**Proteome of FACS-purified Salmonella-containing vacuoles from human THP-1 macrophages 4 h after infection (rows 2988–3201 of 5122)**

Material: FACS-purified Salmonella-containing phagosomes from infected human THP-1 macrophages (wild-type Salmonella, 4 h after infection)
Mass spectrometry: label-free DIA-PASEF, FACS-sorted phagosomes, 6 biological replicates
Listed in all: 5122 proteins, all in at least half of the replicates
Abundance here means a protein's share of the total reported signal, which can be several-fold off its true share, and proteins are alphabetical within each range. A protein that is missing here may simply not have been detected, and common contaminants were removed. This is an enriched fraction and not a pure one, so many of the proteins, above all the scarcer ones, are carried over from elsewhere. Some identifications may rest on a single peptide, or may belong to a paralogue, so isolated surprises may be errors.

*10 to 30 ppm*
ATP-binding cassette sub-family E member 1 (ABCE1) from Homo sapiens: annotated in: cytoplasm and mitochondrion
Protein ELYS (AHCTF1) from Homo sapiens: annotated in: cytoplasm and nucleus
Hydroperoxide isomerase ALOXE3 (ALOXE3) from Homo sapiens: annotated in: cytoplasm
Alpha-methylacyl-CoA racemase (AMACR) from Homo sapiens: annotated in: peroxisome and mitochondrion
Anoctamin-10 (ANO10) from Homo sapiens: annotated in: cell membrane
Amyloid-beta precursor protein (APP) from Homo sapiens: annotated in: cell membrane and membrane
Rho GTPase-activating protein 1 (ARHGAP1) from Homo sapiens: annotated in: cytoplasm
Rho GTPase-activating protein 9 (ARHGAP9) from Homo sapiens
Asparagine synthase B (asnB) from Salmonella enterica
Argininosuccinate synthase (ASS1) from Homo sapiens: annotated in: cytoplasm and cytosol
Phospholipid-transporting ATPase IG (ATP11C) from Homo sapiens: annotated in: cell membrane and endoplasmic reticulum
Sodium/potassium-transporting ATPase subunit alpha-2 (ATP1A2) from Homo sapiens: annotated in: membrane and cell membrane
ATP synthase subunit c (atpE) from Salmonella enterica
Attractin (ATRN) from Homo sapiens: annotated in: cell membrane and secreted
BolA-like protein 3 (BOLA3) from Homo sapiens: annotated in: mitochondrion
Calcium/calmodulin-dependent protein kinase type II subunit gamma (CAMK2G) from Homo sapiens: annotated in: sarcoplasmic reticulum membrane
Calicin (CCIN) from Homo sapiens: annotated in: cytoplasm and cytoskeleton
Vacuolar fusion protein CCZ1 homolog B (CCZ1B/CCZ1) from Homo sapiens: annotated in: lysosome
Leukocyte antigen CD37 (CD37) from Homo sapiens: annotated in: cell membrane
T-lymphocyte activation antigen CD86 (CD86) from Homo sapiens: annotated in: cell membrane
Chemotaxis protein CheA (cheA) from Salmonella enterica
Charged multivesicular body protein 1a (CHMP1A) from Homo sapiens: annotated in: cytoplasm and endosome membrane
Carbohydrate sulfotransferase 13 (CHST13) from Homo sapiens: annotated in: Golgi
H(+)/Cl(-) exchange transporter 6 (CLCN6) from Homo sapiens: annotated in: late endosome membrane
C-type lectin domain family 11 member A (CLEC11A) from Homo sapiens: annotated in: cytoplasm and secreted
Protein CLN8 (CLN8) from Homo sapiens: annotated in: endoplasmic reticulum
Clathrin light chain B (CLTB) from Homo sapiens: annotated in: cytoplasmic vesicle membrane and membrane
CKLF-like MARVEL transmembrane domain-containing protein 3 (CMTM3) from Homo sapiens: annotated in: membrane
Protein cornichon homolog 4 (CNIH4) from Homo sapiens: annotated in: membrane and endoplasmic reticulum
Centrobin (CNTROB) from Homo sapiens: annotated in: cytoplasm and cytoskeleton
Coatomer subunit beta (COPB1) from Homo sapiens: annotated in: cytoplasm and Golgi
Cytochrome c oxidase assembly protein COX14 (COX14) from Homo sapiens: annotated in: mitochondrion
Cytochrome c oxidase assembly protein COX16 homolog, mitochondrial (COX16) from Homo sapiens: annotated in: mitochondrion
Exportin-2 (CSE1L) from Homo sapiens: annotated in: cytoplasm and nucleus
Cystatin-S (CST4) from Homo sapiens: annotated in: secreted
Carbon starvation protein A (cstAa) from Salmonella enterica
Carboxy-terminal domain RNA polymerase II polypeptide A small phosphatase 1 (CTDSP1) from Homo sapiens: annotated in: nucleus
CTP synthase 2 (CTPS2) from Homo sapiens
Cysteine--tRNA ligase (cysS) from Salmonella enterica
Cytohesin-4 (CYTH4) from Homo sapiens: annotated in: cell membrane
serine-type D-Ala-D-Ala carboxypeptidase (dacC) from Salmonella enterica
Drebrin-like protein (DBNL) from Homo sapiens: annotated in: cytoplasm and cytoskeleton
D-cysteine desulfhydrase (dcyD) from Salmonella enterica
Probable ATP-dependent RNA helicase DDX27 (DDX27) from Homo sapiens: annotated in: nucleus and nucleolus
ATP-dependent RNA helicase DDX3Y (DDX3Y) from Homo sapiens: annotated in: cytoplasm and nucleus
ATP-dependent RNA helicase DeaD (deaD) from Salmonella enterica
Derlin-2 (DERL2) from Homo sapiens: annotated in: endoplasmic reticulum
Protein diaphanous homolog 1 (DIAPH1) from Homo sapiens: annotated in: cell membrane and cell projection
Aspartyl aminopeptidase (DNPEP) from Homo sapiens: annotated in: cytoplasm
Probable C-mannosyltransferase DPY19L4 (DPY19L4) from Homo sapiens: annotated in: membrane
Dihydropyrimidinase-related protein 4 (DPYSL4) from Homo sapiens: annotated in: cytoplasm
Endonuclease domain-containing 1 protein (ENDOD1) from Homo sapiens: annotated in: secreted
Exocyst complex component 4 (EXOC4) from Homo sapiens: annotated in: midbody and midbody ring
Fatty acid oxidation complex subunit alpha (fadB) from Salmonella enterica
Ferredoxin-2, mitochondrial (FDX2) from Homo sapiens: annotated in: mitochondrion
Peptidyl-prolyl cis-trans isomerase FKBP1A (FKBP1A) from Homo sapiens: annotated in: cytoplasm and cytosol
Fibronectin (FN1) from Homo sapiens: annotated in: secreted and extracellular space
Ferric uptake regulation protein (fur) from Salmonella enterica
RNA-binding protein FXR1 (FXR1) from Homo sapiens: annotated in: cytoplasm and cytoplasmic ribonucleoprotein granule
Gamma-aminobutyric acid receptor-associated protein (GABARAP) from Homo sapiens: annotated in: cytoplasmic vesicle and autophagosome membrane
Growth arrest-specific protein 7 (GAS7) from Homo sapiens: annotated in: cytoplasm
Ganglioside-induced differentiation-associated protein 1 (GDAP1) from Homo sapiens: annotated in: mitochondrion and cytoplasm
D-glucuronyl C5-epimerase (GLCE) from Homo sapiens: annotated in: Golgi
Glutamine--tRNA ligase (glnS) from Salmonella enterica
Guanine nucleotide-binding protein-like 3 (GNL3) from Homo sapiens: annotated in: nucleus and nucleolus
Golgin subfamily A member 6-like protein 4 (GOLGA6L4) from Homo sapiens
Golgi SNAP receptor complex member 2 (GOSR2) from Homo sapiens: annotated in: Golgi and endoplasmic reticulum
Glycerol-3-phosphate acyltransferase 1, mitochondrial (GPAM) from Homo sapiens: annotated in: mitochondrion
Protein GPR107 (GPR107) from Homo sapiens: annotated in: cell membrane and Golgi
Golgi pH regulator A (GPR89A/GPR89B) from Homo sapiens: annotated in: Golgi
Glutathione S-transferase Mu 3 (GSTM3) from Homo sapiens: annotated in: cytoplasm
Histone H2A type 1-B/E (H2AC4/H2AC25/H2AC6) from Homo sapiens: annotated in: nucleus and chromosome
HAUS augmin-like complex subunit 5 (HAUS5) from Homo sapiens: annotated in: cytoplasm and cytoskeleton
Histone deacetylase 2 (HDAC2) from Homo sapiens: annotated in: nucleus and cytoplasm
Hepatocyte growth factor-regulated tyrosine kinase substrate (HGS) from Homo sapiens: annotated in: cytoplasm and early endosome membrane
Hypoxanthine-guanine phosphoribosyltransferase (HPRT1) from Homo sapiens: annotated in: cytoplasm
Protein HTATIP2 (HTATIP2) from Homo sapiens: annotated in: cytoplasm
Isocitrate dehydrogenase [NADP] cytoplasmic (IDH1) from Homo sapiens: annotated in: cytoplasm and cytosol
Insulin-like growth factor 2 mRNA-binding protein 1 (IGF2BP1) from Homo sapiens: annotated in: nucleus and cytoplasm
Inositol monophosphatase 2 (IMPA2) from Homo sapiens: annotated in: cytoplasm
Inverted formin-2 (INF2) from Homo sapiens: annotated in: cytoplasm and perinuclear region
Phosphatidylinositol 3,4,5-trisphosphate 5-phosphatase 1 (INPP5D) from Homo sapiens: annotated in: cytoplasm and cell membrane
Type 3 secretion system secretin (invG) from Salmonella enterica
Myo-inositol utilization transcriptional regulator IolR (iolR) from Salmonella enterica
Inositol hexakisphosphate kinase 1 (IP6K1) from Homo sapiens: annotated in: cytoplasm and nucleus
Isochorismatase domain-containing protein 1 (ISOC1) from Homo sapiens
Integrin alpha-3 (ITGA3) from Homo sapiens: annotated in: cell membrane and cell projection
Integrin alpha-7 (ITGA7) from Homo sapiens: annotated in: membrane
Catalase-peroxidase (katG) from Salmonella enterica
LIM and SH3 domain protein 1 (LASP1) from Homo sapiens: annotated in: cytoplasm and cell cortex
L-lactate dehydrogenase (lctD) from Salmonella enterica
Lipid droplet-associated hydrolase (LDAH) from Homo sapiens: annotated in: lipid droplet and endoplasmic reticulum
Putative RNA-binding protein Luc7-like 2 (LUC7L2) from Homo sapiens: annotated in: nucleus and nucleoplasm
Melanoma-associated antigen D2 (MAGED2) from Homo sapiens
Epididymis-specific alpha-mannosidase (MAN2B2) from Homo sapiens: annotated in: secreted
DNA replication licensing factor MCM7 (MCM7) from Homo sapiens: annotated in: nucleus and chromosome
Alpha-1,6-mannosylglycoprotein 6-beta-N-acetylglucosaminyltransferase A (MGAT5) from Homo sapiens: annotated in: Golgi and secreted
Magnesium-transporting ATPase, P-type 1 (mgtB) from Salmonella enterica
[F-actin]-monooxygenase MICAL2 (MICAL2) from Homo sapiens: annotated in: nucleus and cytoplasm
Cell division topological specificity factor (minE) from Salmonella enterica
Peptide ABC transporter substrate-binding protein (mppA) from Salmonella enterica
Large ribosomal subunit protein mL52 (MRPL52) from Homo sapiens: annotated in: mitochondrion
Peptide methionine sulfoxide reductase MsrA (msrA) from Salmonella enterica
Mitochondrial ribosome-associated GTPase 2 (MTG2) from Homo sapiens: annotated in: mitochondrion
5'-methylthioadenosine/S-adenosylhomocysteine nucleosidase (mtn) from Salmonella enterica
5-taurinomethyluridine-[tRNA] synthase subunit MTO1, mitochondrial (MTO1) from Homo sapiens: annotated in: mitochondrion
Bifunctional heparan sulfate N-deacetylase/N-sulfotransferase 1 (NDST1) from Homo sapiens: annotated in: Golgi
NAD(P)H dehydrogenase [quinone] 1 (NQO1) from Homo sapiens: annotated in: cytoplasm and cytosol
Nurim (NRM) from Homo sapiens: annotated in: nucleus
Oxidized purine nucleoside triphosphate hydrolase (NUDT1) from Homo sapiens: annotated in: cytoplasm and cytosol
FMR1-interacting protein NUFIP2 (NUFIP2) from Homo sapiens: annotated in: nucleus and cytoplasm
NADH-quinone oxidoreductase (nuoG) from Salmonella enterica
Osteoclast-stimulating factor 1 (OSTF1) from Homo sapiens: annotated in: cytoplasm
Osteopetrosis-associated transmembrane protein 1 (OSTM1) from Homo sapiens: annotated in: lysosome
Platelet-activating factor acetylhydrolase 2, cytoplasmic (PAFAH2) from Homo sapiens: annotated in: cytoplasm and membrane
Programmed cell death protein 10 (PDCD10) from Homo sapiens: annotated in: cytoplasm and Golgi
Peroxisomal trans-2-enoyl-CoA reductase (PECR) from Homo sapiens: annotated in: peroxisome
Phytanoyl-CoA dioxygenase, peroxisomal (PHYH) from Homo sapiens: annotated in: peroxisome
Phosphatidylserine decarboxylase proenzyme, mitochondrial (PISD) from Homo sapiens: annotated in: mitochondrion and cytoplasm
Plexin domain-containing protein 2 (PLXDC2) from Homo sapiens: annotated in: membrane
Undecaprenyl-phosphate 4-deoxy-4-formamido-L-arabinose transferase (pmrF) from Salmonella enterica
Patatin-like phospholipase domain-containing protein 4 (PNPLA4) from Homo sapiens: annotated in: mitochondrion
Calcium-independent phospholipase A2-gamma (PNPLA8) from Homo sapiens: annotated in: endoplasmic reticulum and mitochondrion
Protein POF1B (POF1B) from Homo sapiens: annotated in: cell junction and tight junction
Pre-mRNA-processing-splicing factor 8 (PRPF8) from Homo sapiens: annotated in: nucleus
Proteasome subunit beta type-9 (PSMB9) from Homo sapiens: annotated in: cytoplasm and nucleus
26S proteasome regulatory subunit 10B (PSMC6) from Homo sapiens: annotated in: cytoplasm and nucleus
26S proteasome non-ATPase regulatory subunit 13 (PSMD13) from Homo sapiens
26S proteasome non-ATPase regulatory subunit 6 (PSMD6) from Homo sapiens
Tyrosine-protein phosphatase non-receptor type 2 (PTPN2) from Homo sapiens: annotated in: endoplasmic reticulum and nucleus
Periodic tryptophan protein 2 homolog (PWP2) from Homo sapiens: annotated in: nucleus and nucleolus
Peroxisomal membrane protein 4 (PXMP4) from Homo sapiens: annotated in: peroxisome
Pyridine nucleotide-disulfide oxidoreductase domain-containing protein 2 (PYROXD2) from Homo sapiens: annotated in: mitochondrion
Ras-related protein Rab-7L1 (RAB29) from Homo sapiens: annotated in: cell membrane and cytoplasm
Rab3 GTPase-activating protein non-catalytic subunit (RAB3GAP2) from Homo sapiens: annotated in: cytoplasm and endoplasmic reticulum
Ras-related protein Rab-41 (RAB41) from Homo sapiens: annotated in: cytoplasm
Ribosome-binding factor A (rbfA) from Salmonella enterica
GTP-binding protein Rheb (RHEB) from Homo sapiens: annotated in: endomembrane system and lysosome
Endolytic peptidoglycan transglycosylase RlpA (rlpA) from Salmonella enterica
Large ribosomal subunit protein bL25 (rplY) from Salmonella enterica
RNA transcription, translation and transport factor protein (RTRAF) from Homo sapiens: annotated in: nucleus and cytoplasm
Stearoyl-CoA desaturase 5 (SCD5) from Homo sapiens: annotated in: endoplasmic reticulum
Protein transport protein Sec23B (SEC23B) from Homo sapiens: annotated in: cytoplasmic vesicle and copii-coated vesicle membrane
Protein translocase subunit SecA (secA) from Salmonella enterica
Nucleoporin SEH1 (SEH1L) from Homo sapiens: annotated in: chromosome and centromere
Splicing factor 3B subunit 3 (SF3B3) from Homo sapiens: annotated in: nucleus
Vesicle transport protein SFT2B (SFT2D2) from Homo sapiens: annotated in: membrane
SH3KBP1-binding protein 1 (SHKBP1) from Homo sapiens: annotated in: lysosome
NAD-dependent protein deacetylase sirtuin-3, mitochondrial (SIRT3) from Homo sapiens: annotated in: mitochondrion
D-threonate kinase (SL1344_0163) from Salmonella enterica
Hydrolase (SL1344_0888) from Salmonella enterica
ParA family protein (SL1344_2594) from Salmonella enterica
Hypothetical exported protein (SL1344_2770) from Salmonella enterica
Sodium/bile acid cotransporter 7 (SLC10A7) from Homo sapiens: annotated in: cell membrane and endoplasmic reticulum
Natural resistance-associated macrophage protein 2 (SLC11A2) from Homo sapiens: annotated in: early endosome membrane and apical cell membrane
Mitochondrial basic amino acids transporter (SLC25A29) from Homo sapiens: annotated in: mitochondrion
Solute carrier family 25 member 35 (SLC25A35) from Homo sapiens: annotated in: mitochondrion
Solute carrier family 35 member F6 (SLC35F6) from Homo sapiens: annotated in: mitochondrion and lysosome
Solute carrier family 38 member 10 (SLC38A10) from Homo sapiens: annotated in: membrane
Neutral amino acid transporter 9 (SLC38A9) from Homo sapiens: annotated in: lysosome and late endosome membrane
Heme transporter HRG1 (SLC48A1) from Homo sapiens: annotated in: endosome membrane and lysosome
U2 small nuclear ribonucleoprotein B'' (SNRPB2) from Homo sapiens: annotated in: nucleus
Polyprenal reductase (SRD5A3) from Homo sapiens: annotated in: endoplasmic reticulum
Pathogenicity island 2 effector protein SseE (sseE) from Salmonella enterica
Type III secretion system effector protein, deubiquitinase (sseL) from Salmonella enterica
Syntaxin-6 (STX6) from Homo sapiens: annotated in: Golgi and recycling endosome membrane
Fe-S cluster assembly ATPase SufC (sufC) from Salmonella enterica
Formylglycine-generating enzyme (SUMF1) from Homo sapiens: annotated in: endoplasmic reticulum
Synaptotagmin-like protein 1 (SYTL1) from Homo sapiens: annotated in: cell membrane
Transaldolase (TALDO1) from Homo sapiens: annotated in: nucleus and cytoplasm
TAR DNA-binding protein 43 (TARDBP) from Homo sapiens: annotated in: nucleus and cytoplasm
Methyl-accepting chemotaxis citrate transducer (tcp) from Salmonella enterica
Testis-expressed protein 2 (TEX2) from Homo sapiens: annotated in: endoplasmic reticulum and nucleus
TGF-beta receptor type-1 (TGFBR1) from Homo sapiens: annotated in: cell membrane and cell junction
Threonine--tRNA ligase (thrS) from Salmonella enterica
Toll-like receptor 2 (TLR2) from Homo sapiens: annotated in: membrane and cytoplasmic vesicle
Transmembrane protein 101 (TMEM101) from Homo sapiens: annotated in: membrane
Transmembrane protein 104 (TMEM104) from Homo sapiens: annotated in: membrane
Target of Myb1 membrane trafficking protein (TOM1) from Homo sapiens: annotated in: cytoplasm and endosome membrane
Translationally-controlled tumor protein (TPT1) from Homo sapiens: annotated in: cytoplasm
Transformer-2 protein homolog beta (TRA2B) from Homo sapiens: annotated in: nucleus
Tripartite motif-containing protein 14 (TRIM14) from Homo sapiens: annotated in: mitochondrion and cytoplasmic vesicle
E3 ubiquitin-protein ligase TRIM4 (TRIM4) from Homo sapiens: annotated in: cytoplasm
E3 ubiquitin-protein ligase TRIP12 (TRIP12) from Homo sapiens: annotated in: nucleus and nucleoplasm
tRNA (guanine(26)-N(2))-dimethyltransferase (TRMT1) from Homo sapiens: annotated in: mitochondrion and nucleus
Tryptophan synthase alpha chain (trpA) from Salmonella enterica
Tryptophan synthase beta chain (trpB) from Salmonella enterica
Tryptophan--tRNA ligase (trpS) from Salmonella enterica
Tetratricopeptide repeat protein 17 (TTC17) from Homo sapiens: annotated in: cytoplasm and cell membrane
Twinkle mtDNA helicase (TWNK) from Homo sapiens: annotated in: mitochondrion
50S ribosomal subunit assembly factor BipA (typA) from Salmonella enterica
Ubiquitin-like modifier-activating enzyme 1 (UBA1) from Homo sapiens: annotated in: cytoplasm and mitochondrion
Ubiquitin-conjugating enzyme E2 L3 (UBE2L3) from Homo sapiens: annotated in: nucleus and cytoplasm
Ubiquitin-conjugating enzyme E2 N (UBE2N) from Homo sapiens: annotated in: nucleus and cytoplasm
Universal stress protein (uspA) from Salmonella enterica
Phospholipid-binding lipoprotein MlaA (vacJ) from Salmonella enterica
Valine--tRNA ligase, mitochondrial (VARS2) from Homo sapiens: annotated in: mitochondrion
Vacuolar protein sorting-associated protein 11 homolog (VPS11) from Homo sapiens: annotated in: endosome and late endosome membrane
VPS35 endosomal protein-sorting factor-like (VPS35L) from Homo sapiens: annotated in: membrane and endosome
Vacuolar protein sorting-associated protein VTA1 homolog (VTA1) from Homo sapiens: annotated in: cytoplasm and endosome membrane
von Willebrand factor A domain-containing protein 5A (VWA5A) from Homo sapiens
WAS protein family homolog 6 (WASH6P) from Homo sapiens: annotated in: early endosome membrane and recycling endosome membrane
WASH complex subunit 3 (WASHC3) from Homo sapiens: annotated in: early endosome
WW domain-binding protein 2 (WBP2) from Homo sapiens: annotated in: cytoplasm and nucleus
WD repeat-containing protein 11 (WDR11) from Homo sapiens: annotated in: cytoplasm and cytoskeleton
Methylosome protein WDR77 (WDR77) from Homo sapiens: annotated in: nucleus and cytoplasm
Solute carrier family 53 member 1 (XPR1) from Homo sapiens: annotated in: cell membrane
AMP nucleosidase (ygdH) from Salmonella enterica
Ribosome assembly RNA-binding protein YhbY (yhbY) from Salmonella enterica
DUF2628 domain-containing protein (yigF) from Salmonella enterica
Glucose-1-phosphatase (yihX) from Salmonella enterica
Protein YIPF1 (YIPF1) from Homo sapiens: annotated in: Golgi and late endosome membrane
Palmitoyltransferase ZDHHC13 (ZDHHC13) from Homo sapiens: annotated in: Golgi and cytoplasmic vesicle membrane
Palmitoyltransferase ZDHHC6 (ZDHHC6) from Homo sapiens: annotated in: endoplasmic reticulum